## HexCer d43:3

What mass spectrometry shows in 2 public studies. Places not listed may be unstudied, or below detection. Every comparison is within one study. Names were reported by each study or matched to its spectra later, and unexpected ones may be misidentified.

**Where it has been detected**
- medulla (Mus musculus)	2 studies
- pons (Mus musculus)	2 studies
- cerebral cortex (Mus musculus)	1 study
- cerebellum (Mus musculus)	1 study
- hippocampus (Mus musculus)	1 study
- hypothalamus (Mus musculus)	1 study
- midbrain (Mus musculus)	1 study
- olfactory bulb (Mus musculus)	1 study
- thalamus (Mus musculus)	1 study
- basal ganglia (Mus musculus)	1 study

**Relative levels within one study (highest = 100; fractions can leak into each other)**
- Mus musculus: thalamus 100, midbrain 84, medulla 74, hypothalamus 63, down to hippocampus 36